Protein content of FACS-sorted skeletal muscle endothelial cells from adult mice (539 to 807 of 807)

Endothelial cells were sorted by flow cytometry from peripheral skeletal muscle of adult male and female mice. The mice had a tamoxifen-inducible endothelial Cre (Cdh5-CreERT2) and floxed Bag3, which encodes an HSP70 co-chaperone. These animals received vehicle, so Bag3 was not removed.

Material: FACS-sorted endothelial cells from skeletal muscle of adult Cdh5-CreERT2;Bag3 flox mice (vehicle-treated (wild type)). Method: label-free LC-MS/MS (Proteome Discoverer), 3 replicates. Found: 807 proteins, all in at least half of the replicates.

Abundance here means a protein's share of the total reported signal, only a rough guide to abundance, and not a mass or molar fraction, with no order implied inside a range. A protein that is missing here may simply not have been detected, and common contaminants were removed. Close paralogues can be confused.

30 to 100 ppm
gene	protein_name
Acsf2	Medium-chain acyl-CoA ligase ACSF2, mitochondrial
Afdn	Afadin, adherens junction formation factor
Akr1a1	Aldo-keto reductase family 1 member A1
Aoc3	Amine oxidase [copper-containing] 3
Ap2s1	AP-2 complex subunit sigma
Apmap	Adipocyte plasma membrane-associated protein
Arf6	ADP-ribosylation factor 6
Arhgap1	Rho GTPase activating protein 1
Arhgef7	Rho guanine nucleotide exchange factor 7
Ass1	Argininosuccinate synthase
Bcam	Basal cell adhesion molecule
Bsg	Basigin
Ca2	Carbonic anhydrase 2
Capn1	Calpain-1 catalytic subunit
Cct5	T-complex protein 1 subunit epsilon
Cdh5	Cadherin-5
Chchd3	MICOS complex subunit Mic19
Cisd1	CDGSH iron-sulfur domain-containing protein 1
Copb1	Coatomer subunit beta
Cox5b-ps	Cytochrome c oxidase subunit 5B, mitochondrial
Crip2	Cysteine-rich protein 2
Csnk2b	Casein kinase II subunit beta
Ctsd	Cathepsin D
Cyp4b1	Cytochrome P450 4B1
Dctn2	Dynactin subunit 2
Dhrs7	Dehydrogenase/reductase 7
Dnaja1	DnaJ homolog subfamily A member 1
Dstn	Destrin
Eef1d	Elongation factor 1-delta
Eif2s3x	Eukaryotic translation initiation factor 2 subunit 3, X-linked
Eif3a	Eukaryotic translation initiation factor 3 subunit A
Eif3b	Eukaryotic translation initiation factor 3 subunit B
Eif3f	Eukaryotic translation initiation factor 3 subunit F
Eng	Endoglin
Enpp4	Bis(5'-adenosyl)-triphosphatase enpp4
Eppk1	Epiplakin 1
Erlin2	Erlin-2
Erp29	Endoplasmic reticulum resident protein 29
Esam	Endothelial cell-selective adhesion molecule
Esyt2	Extended synaptotagmin-2
Etfdh	Electron transfer flavoprotein-ubiquinone oxidoreductase, mitochondrial
Ewsr1	Ewing sarcoma breakpoint region 1
Fermt2	Fermitin family homolog 2
Flot2	Flotillin
Fscn1	Fascin
Ftl1	Ferritin light chain 1
Fubp1	Far upstream element (FUSE) binding protein 1
G3bp1	Ras GTPase-activating protein-binding protein 1
Glg1	Golgi apparatus protein 1
Gm2663	Predicted gene 2663
Gstm2	Glutathione S-transferase Mu 2
Hdgf	Heparin binding growth factor
Hip1	Huntingtin-interacting protein 1
Hmox2	Heme oxygenase 2
Hnrnph3	Heterogeneous nuclear ribonucleoprotein H3
Hsd17b11	Estradiol 17-beta-dehydrogenase 11
Hspa4	Heat shock 70 kDa protein 4
Hyou1	Hypoxia up-regulated protein 1
Ilf2	Interleukin enhancer-binding factor 2
Impdh2	Inosine-5'-monophosphate dehydrogenase 2
Kpnb1	Importin subunit beta-1
Krt8	Keratin, type II cytoskeletal 8
Ldhb	L-lactate dehydrogenase
Lman2	Vesicular integral-membrane protein VIP36
M6pr	Cation-dependent mannose-6-phosphate receptor
Map4	Microtubule-associated protein 4
Mapre1	Microtubule-associated protein RP/EB family member 1
Mycbp	MYC binding protein
Myh10	Myosin, heavy polypeptide 10, non-muscle
Myo18a	Myosin XVIIIA
Naca	Nascent polypeptide-associated complex subunit alpha, muscle-specific form
Naxe	NAD(P)H-hydrate epimerase
Ndufa10	NADH dehydrogenase [ubiquinone] 1 alpha subcomplex subunit 10, mitochondrial
Ndufa5	NADH dehydrogenase [ubiquinone] 1 alpha subcomplex subunit 5
Ndufa9	NADH dehydrogenase [ubiquinone] 1 alpha subcomplex subunit 9, mitochondrial
Ndufs2	NADH dehydrogenase [ubiquinone] iron-sulfur protein 2, mitochondrial
Ndufv1	NADH dehydrogenase [ubiquinone] flavoprotein 1, mitochondrial
Ndufv2	NADH dehydrogenase [ubiquinone] flavoprotein 2, mitochondrial
Nefl	Neurofilament light polypeptide
Niban2	Protein Niban 2
Nucb2	Nucleobindin-2
Nup93	Nuclear pore complex protein Nup93
Oat	Ornithine aminotransferase, mitochondrial
Oxct1	Succinyl-CoA:3-ketoacid coenzyme A transferase 1, mitochondrial
Pa2g4	Proliferation-associated protein 2G4
Pakap	Paralemmin A kinase anchor protein
Pald1	Paladin
Palm	Paralemmin-1
Pcyox1	Prenylcysteine oxidase 1
Pgam1	Phosphoglycerate mutase 1
Pitpna	Phosphatidylinositol transfer protein alpha isoform
Por	NADPH--cytochrome P450 reductase
Ppp2cb	Serine/threonine-protein phosphatase 2A catalytic subunit beta isoform
Prdx4	Peroxiredoxin-4
Prkar1a	cAMP-dependent protein kinase type I-alpha regulatory subunit
Prkar2a	cAMP-dependent protein kinase type II-alpha regulatory subunit
Prkcsh	Glucosidase 2 subunit beta
Prpf19	Pre-mRNA-processing factor 19
Prpf31	U4/U6 small nuclear ribonucleoprotein Prp31
Psmb4	Proteasome subunit beta type-4
Psmb9	Proteasome subunit beta
Psmc5	26S proteasome regulatory subunit 8
Psmd14	26S proteasome non-ATPase regulatory subunit 14
Psme2	Proteasome activator complex subunit 2
Puf60	Poly(U)-binding-splicing factor PUF60
Rab1b	small monomeric GTPase
Rbm25	RNA-binding protein 25
Rbm8a	RNA-binding protein 8A
Rbmx	RNA-binding motif protein, X chromosome
Rhog	Rho-related GTP-binding protein RhoG
Rpl18	Large ribosomal subunit protein eL18
Rps17	Small ribosomal subunit protein eS17
Rps3a	Small ribosomal subunit protein eS1
Rps6ka1	non-specific serine/threonine protein kinase
Rrbp1	Ribosome-binding protein 1
Rtcb	RNA-splicing ligase RtcB homolog
Sdha	Succinate dehydrogenase [ubiquinone] flavoprotein subunit, mitochondrial
Sdhb	Succinate dehydrogenase [ubiquinone] iron-sulfur subunit, mitochondrial
Sec11a	Signal peptidase complex catalytic subunit SEC11
Septin7	Septin
Serpina3k	Serine (or cysteine) peptidase inhibitor, clade A, member 3K
Serpinb6a	Serpin B6
Sf3a3	Splicing factor 3A subunit 3
Sf3b2	Splicing factor 3B subunit 2
Slc25a11	Mitochondrial 2-oxoglutarate/malate carrier protein
Slfn5	Schlafen family member 5
Smarcd2	SWI/SNF-related matrix-associated actin-dependent regulator of chromatin subfamily D member 2
Snd1	Staphylococcal nuclease domain-containing protein 1
Snrnp70	U1 small nuclear ribonucleoprotein 70 kDa
Snu13	NHP2-like protein 1
Sorbs1	Sorbin and SH3 domain containing 1
Sorbs2	Sorbin and SH3 domain containing 2
Sqor	Sulfide:quinone oxidoreductase, mitochondrial
Srsf7	Serine/arginine-rich splicing factor 7
Ssr4	Translocon-associated protein subunit delta
Stat3	Signal transducer and activator of transcription 3
Stx12	Syntaxin-12
Sun2	SUN domain-containing protein 2
Tm9sf3	Transmembrane 9 superfamily member 3
Tmx3	Protein disulfide-isomerase TMX3
Tomm70	Mitochondrial import receptor subunit TOM70
Top2b	DNA topoisomerase 2-beta
Tppp3	Tubulin polymerization-promoting protein family member 3
Tpr	Nucleoprotein TPR
Tra2b	Transformer-2 protein homolog beta
Trim28	Transcription intermediary factor 1-beta
Tsn	Translin
Txndc12	Thioredoxin domain-containing protein 12
Ube2n	Ubiquitin-conjugating enzyme E2 N
Ubtf	Nucleolar transcription factor 1
Uggt1	UDP-glucose:glycoprotein glucosyltransferase 1
Uqcrq	Cytochrome b-c1 complex subunit 8

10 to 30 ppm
gene_name	name
Ablim3	Actin-binding LIM protein 3
Actn2	Alpha-actinin-2
Adgre5	Adhesion G protein-coupled receptor E5
Ahcyl2	Putative adenosylhomocysteinase 3
Ak2	Adenylate kinase 2, mitochondrial
Anp32e	Acidic leucine-rich nuclear phosphoprotein 32 family member E
Anpep	Aminopeptidase N
Api5	Apoptosis inhibitor 5
Arrb1	Beta-arrestin-1
Asah1	Acid ceramidase
Atp1b3	Sodium/potassium-transporting ATPase subunit beta-3
Blmh	Bleomycin hydrolase
Ccar2	Cell cycle and apoptosis regulator protein 2
Chd4	DNA helicase
Clic4	Chloride intracellular channel protein 4
Cndp2	Cytosolic non-specific dipeptidase
Copa	Coatomer subunit alpha
Csnk2a1	Casein kinase II subunit alpha
Ddb1	DNA damage-binding protein 1
Ddx1	ATP-dependent RNA helicase DDX1
Ddx21	Nucleolar RNA helicase 2
Dnajb11	DnaJ homolog subfamily B member 11
Dock9	Dedicator of cytokinesis protein 9
Dync1li2	Cytoplasmic dynein 1 light intermediate chain 2
Ece1	Endothelin-converting enzyme 1
Echs1	Enoyl-CoA hydratase, mitochondrial
Eci2	Enoyl-CoA delta isomerase 2
Endod1	Endonuclease domain-containing 1 protein
Eogt	EGF domain-specific O-linked N-acetylglucosamine transferase
Eps15	Epidermal growth factor receptor pathway substrate 15
Eps15l1	Epidermal growth factor receptor pathway substrate 15-like 1
Erap1	Endoplasmic reticulum aminopeptidase 1
Erg	Transcriptional regulator ERG
Esd	S-formylglutathione hydrolase
Ezr	Ezrin
FAM120A	Constitutive coactivator of PPAR-gamma-like protein 1
Fkbp9	Peptidyl-prolyl cis-trans isomerase FKBP9
Gatd3	Glutamine amidotransferase-like class 1 domain-containing protein 3, mitochondrial
Gbp2	Guanylate-binding protein 2
Gm20521	Predicted gene 20521
Gstp1	Glutathione S-transferase P 1
Hprt1	Hypoxanthine-guanine phosphoribosyltransferase
Hsd17b10	Hydroxysteroid (17-beta) dehydrogenase 10
Hspg2	Perlecan (heparan sulfate proteoglycan 2)
Idh1	Isocitrate dehydrogenase [NADP] cytoplasmic
Itpr3	Inositol 1,4,5-trisphosphate-gated calcium channel ITPR3
Kctd12	Potassium channel tetramerisation domain containing 12
Ktn1	Kinectin 1
Lonp1	Lon protease homolog, mitochondrial
Lta4h	Leukotriene A-4 hydrolase
Manf	Mesencephalic astrocyte-derived neurotrophic factor
Matr3	Matrin-3
Mcam	Cell surface glycoprotein MUC18
Mndal	Myeloid cell nuclear differentiation antigen-like protein
Mydgf	Myeloid-derived growth factor
Myl2	Myosin regulatory light chain 2, ventricular/cardiac muscle isoform
Myo6	Unconventional myosin-VI
Myzap	Myocardial zonula adherens protein
Nap1l4	Nap1l4 protein
Ncald	Neurocalcin-delta
Ndufb3	NADH dehydrogenase [ubiquinone] 1 beta subcomplex subunit 3
Nid1	Nidogen-1
Nomo1	BOS complex subunit NOMO1
Nop56	Nucleolar protein 56
NP_032736	
Ostf1	Osteoclast-stimulating factor 1
Pak2	Serine/threonine-protein kinase PAK 2
Palmd	Palmdelphin
Park7	Parkinson disease protein 7 homolog
Psmd1	26S proteasome non-ATPase regulatory subunit 1
Psmd5	26S proteasome non-ATPase regulatory subunit 5
Ptgs1	Prostaglandin G/H synthase 1
Ptk2	Focal adhesion kinase 1
Rbm39	RNA-binding protein 39
Rnps1	RNA-binding protein with serine-rich domain 1
Rprd1b	Regulation of nuclear pre-mRNA domain-containing protein 1B
Rps14	Small ribosomal subunit protein uS11
Ruvbl2	RuvB-like 2
Sec22b	Vesicle-trafficking protein SEC22b
Serpinb1a	Leukocyte elastase inhibitor A
Sf1	Splicing factor 1
Sh3glb1	Endophilin-B1
Smarce1	SWI/SNF-related matrix-associated actin-dependent regulator of chromatin subfamily E member 1
Snrpa1	U2 small nuclear ribonucleoprotein A'
Snx2	Sorting nexin-2
Snx3	Sorting nexin-3
Ssrp1	FACT complex subunit SSRP1
Stat1	Signal transducer and activator of transcription
Stip1	Stress-induced-phosphoprotein 1
Stxbp1	Syntaxin-binding protein 1
Suclg1	Succinate--CoA ligase [ADP/GDP-forming] subunit alpha, mitochondrial
Syne2	Nesprin-2
Synm	Synemin
Tcp1	T-complex protein 1 subunit alpha
Tns2	Tensin-2
Tpd52l2	Tumor protein D52-like 2
Trp53i11	Tumor protein p53-inducible protein 11
Txnl1	Thioredoxin-like 1
Vapb	Vesicle-associated membrane protein, associated protein B and C
Vwa5a	von Willebrand factor A domain-containing protein 5A
Vwf	von Willebrand factor

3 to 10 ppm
symbol	name
Abcc4	ATP-binding cassette sub-family C member 4
Acin1	Apoptotic chromatin condensation inducer in the nucleus
Baz1b	Tyrosine-protein kinase BAZ1B
Cand1	Cullin-associated NEDD8-dissociated protein 1
Cpt1a	Carnitine O-palmitoyltransferase 1, liver isoform
Fabp3	Fatty acid-binding protein, heart
Fli1	Friend leukemia integration 1 transcription factor
Gpi	Glucose-6-phosphate isomerase
Icam1	Intercellular adhesion molecule 1
Mbd2	Methyl-CpG-binding domain protein 2
Nampt	Nicotinamide phosphoribosyltransferase
Nup62	Nuclear pore glycoprotein p62
Pds5a	PDS5 cohesin associated factor A
Rcn1	Reticulocalbin-1
Sumo1	Small ubiquitin-related modifier 1
Txndc5	Thioredoxin domain-containing protein 5